Arabidopsis thaliana RER1B (Protein RER1B) [O48671]

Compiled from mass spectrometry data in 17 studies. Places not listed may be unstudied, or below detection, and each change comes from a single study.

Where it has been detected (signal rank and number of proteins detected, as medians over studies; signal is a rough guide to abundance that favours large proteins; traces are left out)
- root  rank 1900 of 7100 (4 studies, 1000 to 2600)
- seed  rank 2600 of 7800 (1 study)
- cultured cells  rank 2100 of 3500 (3 studies, 1100 to 4500)
- mature pollen  rank 2500 of 3700 (1 study)
- shoot  rank 3200 of 6100 (2 studies, 2900 to 3600)
- seedling  rank 2600 of 4000 (3 studies, 2500 to 3700)
- whole plant  rank 2900 of 4800 (4 studies, 1900 to 6300)

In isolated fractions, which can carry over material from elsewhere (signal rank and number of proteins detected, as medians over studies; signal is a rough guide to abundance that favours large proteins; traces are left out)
- seed, monosomes  rank 1100 of 6300 (1 study)
- seed, polysomes  rank 1700 of 6400 (1 study)

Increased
- nitrogen starvation vs control with nitrogen, in atg5 knockout, in Arabidopsis thaliana plants: quantified only in atg5 N starvation (n=4)

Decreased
- imbibed (48 h) vs after-ripened seeds, monosomal fraction, in seeds of Arabidopsis thaliana accession Cvi-0: 3.1x (n=3)
- carbon starvation vs control with carbon, in Arabidopsis thaliana Col-0 plants: 1.7x (n=4)
- nitrogen starvation vs control with nitrogen, in Arabidopsis thaliana Col-0 plants: 4.1x (n=4)
- nitrogen starvation vs control with nitrogen, in atg7 knockout, in Arabidopsis thaliana plants: 12x (n=4)
- carbon starvation vs control with carbon, in atg8 nine-gene mutant, in Arabidopsis thaliana plants: quantified only in atg8 control (n=4)